== Rattus norvegicus Stxbp3 (Syntaxin binding protein 3) ==

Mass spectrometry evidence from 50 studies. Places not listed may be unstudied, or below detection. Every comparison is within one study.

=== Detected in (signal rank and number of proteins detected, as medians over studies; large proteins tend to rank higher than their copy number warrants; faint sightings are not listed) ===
* glomerulus  #1200 of 6200 (1 study)
* trigeminal ganglion  #1200 of 4800 (1 study)
* spinal cord  #1500 of 6700 (2 studies, 700 to 2200)
* Sertoli cells  #1300 of 4400 (1 study)
* cerebellar white matter  #1400 of 4900 (1 study)
* left ventricle  #1500 of 5400 (1 study)
* frontal cortex  #1600 of 6700 (1 study)
* right ventricle  #1600 of 5300 (1 study)
* oligodendrocyte precursor cells  #1300 of 3400 (1 study)
* neurointermediate lobe of pituitary  #2000 of 7400 (2 studies, 1700 to 2200)
* kidney tubules  #1800 of 5900 (1 study)
* right atrium  #1800 of 5700 (1 study)
* lung  #2200 of 7600 (2 studies, 1700 to 2600)
* INS-1E cells  #2600 of 10000 (1 study)
* heart  #1800 of 4600 (5 studies, 1200 to 2000)
* hippocampus  #1800 of 4400 (7 studies, 920 to 2800)
* left atrium  #2100 of 5600 (1 study)
* medial prefrontal cortex  #1900 of 4500 (1 study)
* kidney  #2500 of 7300 (3 studies, 1900 to 3000)
* cerebral cortex  #1900 of 3900 (1 study)
* prostate  #2000 of 3900 (1 study)
* thymus  #2000 of 3800 (1 study)
* heart left ventricle  #1900 of 3300 (4 studies, 1300 to 1900)
* NR8383 cells  #2700 of 6000 (1 study)
* cardiomyocytes  #2600 of 5500 (1 study)
* R28 cells  #2400 of 4200 (1 study)
* brain  #2800 of 5700 (2 studies, 2300 to 3300)
* PC12 cells  #2200 of 3600 (1 study)
* cerebellum molecular layer  #2700 of 5100 (1 study)
* bone marrow mesenchymal stromal cells  #3300 of 7300 (1 study)
* liver  #2600 of 4600 (3 studies, 1500 to 2700)
* astrocytes  #2500 of 3700 (1 study)
* skeletal muscle  #2400 of 3400 (1 study)
* nucleus accumbens  #3100 of 5900 (2 studies, 2200 to 4100)
* primitive heart tube  #3700 of 7100 (1 study)
* medial amygdala  #3000 of 4500 (1 study)
* cultured neuronal cells  #3800 of 6300 (1 study)
* INS-1 cells  #3400 of 5000 (1 study)
* heart primordium  #4300 of 7200 (1 study)

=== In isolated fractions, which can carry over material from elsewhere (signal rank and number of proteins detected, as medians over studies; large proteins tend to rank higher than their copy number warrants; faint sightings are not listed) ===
* INS-1E cells, membranes  #1400 of 9300 (1 study)
* frontal cortex, synaptosomes  #1300 of 6700 (1 study)
* INS-1E cells, nucleus  #1700 of 9300 (1 study)

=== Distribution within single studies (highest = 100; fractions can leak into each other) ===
* fractions of INS-1E cells: membranes 100, nucleus 98, whole 50, cytoplasm 18

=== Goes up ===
* membrane-enriched fraction of rat L6 myoblast cell line differentiated into myotubes; 7-day myotubes vs undifferentiated myoblasts: 1.3× (n=3)
* rat RCS chondrosarcoma cells; Torin1 vs untreated, Tex264 knockout: 1.6× (n=4)

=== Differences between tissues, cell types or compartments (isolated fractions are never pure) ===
* Rattus norvegicus INS-1E cells; cytoplasm vs total lysate: 4.7× lower (n=3)
* Rattus norvegicus INS-1E cells; membrane fraction vs total lysate: 1.6× higher (n=3)
* Rattus norvegicus INS-1E cells; nucleus vs total lysate: 1.9× higher (n=3)
* Rattus norvegicus; tubules vs glomeruli, after ex vivo perifusion: 1.7× lower (n=3)
* heart tissue of rats; left atrium vs left ventricle: 2× lower (n=3)